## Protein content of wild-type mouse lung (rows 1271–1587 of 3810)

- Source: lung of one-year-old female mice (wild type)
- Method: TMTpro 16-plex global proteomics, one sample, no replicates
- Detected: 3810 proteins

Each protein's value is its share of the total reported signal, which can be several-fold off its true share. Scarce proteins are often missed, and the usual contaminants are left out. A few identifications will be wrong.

Gng5: 110 ppm; Esam: 110 ppm; Ist1: 110 ppm; Mtatp8: 110 ppm; Cd5l: 110 ppm; Crkl: 110 ppm; Gfm1: 110 ppm; Cul5: 110 ppm; Rpl35a: 110 ppm.
Cyb5b: 110 ppm; Rpl18: 110 ppm; Hnrnpul1: 110 ppm; Hnrnph2: 100 ppm; Sgta: 100 ppm; Mtdh: 100 ppm; Entpd1: 100 ppm; Gmpr2: 100 ppm; Ptpn11: 100 ppm.
Nploc4: 100 ppm; Arhgef1: 100 ppm; Mtap: 100 ppm; Mif: 100 ppm; Twf2: 100 ppm; Pfdn6: 100 ppm; Sfxn1: 100 ppm; Supt5h: 100 ppm; Tfrc: 100 ppm.
Scrn3: 100 ppm; Fkbp2: 100 ppm; Erap1: 100 ppm; Abhd14b: 100 ppm; Stat1: 100 ppm; Acsl4: 100 ppm; Mlec: 100 ppm; Dnaja3: 100 ppm; Hnrnpll: 100 ppm.
Sae1: 100 ppm; Rpl11: 100 ppm; Scpep1: 100 ppm; Mars1: 100 ppm; Lamc2: 100 ppm; Rbp4: 100 ppm; Efhd2: 100 ppm; Cpox: 100 ppm; Flot1: 100 ppm.
Metap2: 100 ppm; Cyp2s1: 100 ppm; Nisch: 100 ppm; Rabggta: 100 ppm; Septin11: 100 ppm; Gyg1: 100 ppm; Tsn: 100 ppm; Qsox1: 100 ppm; Arfgef2: 100 ppm.
Adam10: 100 ppm; Col18a1: 100 ppm; Psme2: 100 ppm; Dcxr: 99 ppm; Psmb6: 99 ppm; Cmpk2: 99 ppm; Pdap1: 99 ppm; Acad8: 99 ppm; Cacybp: 99 ppm.
Eif4h: 99 ppm; Gfpt1: 99 ppm; Slc25a10: 98 ppm; Phgdh: 98 ppm; Banf1: 98 ppm; Sarnp: 98 ppm; Mtpn: 98 ppm; Mpi: 98 ppm; Tra2b: 98 ppm.
Gpt: 98 ppm; Snrpc: 97 ppm; H2-Ab1: 97 ppm; Eif4a3: 97 ppm; Serinc3: 97 ppm; Bcat2: 97 ppm; Hmgn2: 97 ppm; Ppm1g: 97 ppm; Lrrfip1: 97 ppm.
Plaa: 96 ppm; Cul4a: 96 ppm; Gltp: 96 ppm; Dysf: 96 ppm; Nfs1: 96 ppm; Mxra7: 96 ppm; Clasp2: 96 ppm; Ehd3: 96 ppm; Os9: 96 ppm.
Arfgap2: 95 ppm; Spcs2: 95 ppm; Palmd: 95 ppm; Cd9: 95 ppm; Gns: 95 ppm; Nt5c: 94 ppm; Rras2: 94 ppm; Lamp2: 94 ppm; Cstb: 94 ppm.
Actr1b: 94 ppm; Prph: 94 ppm; Ppp2r2a: 94 ppm; Chordc1: 94 ppm; Mlycd: 94 ppm; Gspt1: 94 ppm; Selenof: 94 ppm; Psmb5: 94 ppm; Ttll12: 94 ppm.
Eif6: 94 ppm; Pdhx: 93 ppm; Lmcd1: 93 ppm; Cox7c: 93 ppm; Spag9: 93 ppm; Coq8a: 93 ppm; Atp6v1f: 93 ppm; Hdac1: 93 ppm; Pitrm1: 93 ppm.
Apool: 92 ppm; Mtor: 92 ppm; Plcg1: 92 ppm; Hnrnpdl: 92 ppm; Snrpa: 92 ppm; Suox: 91 ppm; Wasf2: 91 ppm; Uchl3: 91 ppm; Sparc: 91 ppm.
Tbcb: 91 ppm; Aldh1b1: 91 ppm; S100a1: 91 ppm; Pcyox1: 91 ppm; Fetub: 91 ppm; Psmb7: 91 ppm; Blvra: 91 ppm; Nqo2: 91 ppm; Txlnb: 90 ppm.
Agfg1: 90 ppm; Ufm1: 90 ppm; Abcb7: 90 ppm; Irgm1: 90 ppm; Mtnd4: 90 ppm; Clic6: 90 ppm; Rap2b: 90 ppm; Slc44a2: 90 ppm; Stx7: 90 ppm.
Psmd7: 90 ppm; Adgre5: 89 ppm; H2-Aa: 89 ppm; Psmd14: 89 ppm; Rps5: 89 ppm; Stim1: 89 ppm; Srsf6: 88 ppm; Eml1: 88 ppm; Farp1: 88 ppm.
Prps1: 88 ppm; Stx12: 88 ppm; Impdh2: 88 ppm; Inpp5d: 88 ppm; Aven: 88 ppm; Rtcb: 88 ppm; Ig kappa chain V-V region HP R16.7 (P01644): 88 ppm; Hmgn5: 88 ppm; Ig kappa chain V-II region 26-10 (P01631): 88 ppm.
Cygb: 88 ppm; Lrrc57: 88 ppm; Rheb: 88 ppm; Iah1: 88 ppm; Cmbl: 87 ppm; Mia3: 87 ppm; P33monox: 87 ppm; RtcA: 87 ppm; Dlg1: 87 ppm.
Ddx19a: 87 ppm; Iars1: 87 ppm; Ap2s1: 86 ppm; Ankrd17: 86 ppm; Pals2: 86 ppm; Farsa: 86 ppm; Bcl2l13: 86 ppm; Mbl2: 86 ppm; Dynll1: 86 ppm.
Itgav: 86 ppm; Ybx1: 86 ppm; Scamp1: 86 ppm; Prpf19: 86 ppm; Arl1: 86 ppm; Srpra: 85 ppm; Vamp8: 85 ppm; Man2a1: 85 ppm; Ap1m1: 85 ppm.
Pea15: 85 ppm; Uba6: 85 ppm; Cmas: 85 ppm; Apip: 85 ppm; Ndufc2: 85 ppm; Lactb: 85 ppm; Stoml2: 85 ppm; Clpp: 84 ppm; Mrpl12: 84 ppm.
Rpl7a: 84 ppm; Inpp5a: 84 ppm; Anp32b: 84 ppm; Ppp6c: 84 ppm; Pcyt2: 84 ppm; Gna11: 84 ppm; Usp47: 84 ppm; Pepd: 84 ppm; Casp3: 84 ppm.
Rps25: 83 ppm; Faah: 83 ppm; Clta: 83 ppm; Armc10: 83 ppm; Ubac1: 83 ppm; Dtx3l: 83 ppm; Ndrg2: 83 ppm; Scarb2: 83 ppm; Fbp2: 83 ppm.
Ig heavy chain V region MOPC 47A (P01786): 83 ppm; Hsdl2: 83 ppm; Ssrp1: 83 ppm; Itih3: 82 ppm; Slk: 82 ppm; Rps24: 82 ppm; Srp54: 82 ppm; Ilf3: 82 ppm; Exoc8: 82 ppm.
Usp4: 82 ppm; Slc39a4: 82 ppm; Thumpd1: 82 ppm; Hdgfl3: 82 ppm; Prkg1: 82 ppm; Dst: 82 ppm; Specc1: 82 ppm; Lsm12: 82 ppm; Mogs: 81 ppm.
Nt5e: 81 ppm; Rps11: 81 ppm; Snrpd3: 81 ppm; Ube2o: 81 ppm; Htra2: 81 ppm; Mfge8: 81 ppm; Gsk3b: 81 ppm; Sumo2: 81 ppm; Man2b1: 81 ppm.
Plek: 81 ppm; Nadk2: 81 ppm; Ndufs5: 81 ppm; Limd1: 80 ppm; H2-Q10: 80 ppm; Ambp: 80 ppm; Rab12: 80 ppm; Sccpdh: 80 ppm; Rpl6: 80 ppm.
Sh3gl1: 79 ppm; Psmd8: 79 ppm; Fubp1: 79 ppm; Rbm39: 79 ppm; Gmds: 79 ppm; S100a13: 79 ppm; Ogt: 79 ppm; Rcsd1: 79 ppm; Ssr1: 79 ppm.
Mapk3: 79 ppm; Rpl7: 79 ppm; Prpsap2: 79 ppm; Mat2b: 79 ppm; Rap1a: 79 ppm; Echdc3: 78 ppm; Rpl27a: 78 ppm; Akt1: 78 ppm; Ppp2r5c: 78 ppm.
Ppm1a: 78 ppm; Swap70: 78 ppm; Dtna: 78 ppm; Rbm25: 77 ppm; Apex1: 77 ppm; Huwe1: 77 ppm; Cirbp: 77 ppm; Osbpl8: 77 ppm; Fxr1: 77 ppm.
Hmbs: 77 ppm; Epb41l5: 77 ppm; Ankfy1: 77 ppm; Unc45a: 77 ppm; Ppp1r12c: 77 ppm; Abcf1: 77 ppm; Micos13: 77 ppm; Baiap2: 77 ppm; Map2k1: 76 ppm.
Rpl23: 76 ppm; Sdr39u1: 76 ppm; Uchl5: 76 ppm; Agpat3: 76 ppm; Gnpda1: 76 ppm; Emc1: 76 ppm; Pkn1: 76 ppm; Me3: 76 ppm; S100a4: 76 ppm.
Ndufb7: 76 ppm; Tsfm: 76 ppm; Synpo: 75 ppm; Pdlim3: 75 ppm; G3bp1: 75 ppm; Timm50: 75 ppm; Czib: 75 ppm; Hgs: 75 ppm; Dpp4: 75 ppm.
Aip: 75 ppm; Golga2: 75 ppm; Tm9sf2: 75 ppm; Snx27: 75 ppm; Fnta: 74 ppm; Cul2: 74 ppm; Ptges2: 74 ppm; Fcho2: 74 ppm; Cd93: 74 ppm.
Arhgef7: 74 ppm; Ube2i: 74 ppm.